## FA 13:0

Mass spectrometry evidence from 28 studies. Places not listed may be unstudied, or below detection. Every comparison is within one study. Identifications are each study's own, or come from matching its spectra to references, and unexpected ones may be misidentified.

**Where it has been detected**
* blood serum (Homo sapiens)	5 studies
* feces (Mus musculus)	4 studies
* feces (Homo sapiens)	3 studies
* basal ganglia (Mus musculus)	2 studies
* cerebellum (Mus musculus)	2 studies
* cerebral cortex (Mus musculus)	2 studies
* hippocampus (Mus musculus)	2 studies
* hypothalamus (Mus musculus)	2 studies
* medulla (Mus musculus)	2 studies
* midbrain (Mus musculus)	2 studies
* olfactory bulb (Mus musculus)	2 studies
* pons (Mus musculus)	2 studies
* thalamus (Mus musculus)	2 studies
* latex (Hevea brasiliensis)	1 study
* keratinocytes (Homo sapiens)	1 study
* blood plasma (Homo sapiens)	1 study
* left ventricle (Homo sapiens)	1 study
* mammary epithelial stem-like cells (Homo sapiens)	1 study
* IMR-90 cells (Homo sapiens)	1 study
* MDA-MB-231 cells (Homo sapiens)	1 study
* PC-3 cells (Homo sapiens)	1 study
* liver (Macaca fascicularis)	1 study
* blood serum (Macaca fascicularis)	1 study
* hepatic portal vein serum (Macaca fascicularis)	1 study
* intestine (Mus musculus)	1 study
* liver (Mus musculus)	1 study
* blood plasma (Mus musculus)	1 study
* lung airways (Mus musculus)	1 study
* kidney (Mus musculus)	1 study
* lung (Mus musculus)	1 study
* lung (Mus musculus with Mycobacterium tuberculosis)	1 study
* feces (Mus musculus with Limosilactobacillus reuteri)	1 study
* extensor digitorum longus muscle (Mus musculus)	1 study
* soleus muscle (Mus musculus)	1 study
* blood serum (Mus musculus)	1 study
* spleen (Myotis lucifugus)	1 study
* spleen (Myotis lucifugus with Pseudogymnoascus destructans)	1 study

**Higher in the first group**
* feces of 8-week-old male C57BL/6 mice | DSS plus GOS and L. reuteri vs DSS alone | 2.8× (n=6)
* lung of adult female BALB/c mice | 4 weeks after Mycobacterium tuberculosis infection vs uninfected | 1.8× (n=6)
* lung of adult female BALB/c mice | 12 weeks after Mycobacterium tuberculosis infection vs uninfected | 1.9× (n=5)

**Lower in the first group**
* feces of 8-week-old male C57BL/6 mice | 3% DSS vs PBS control | 3.5× (n=6)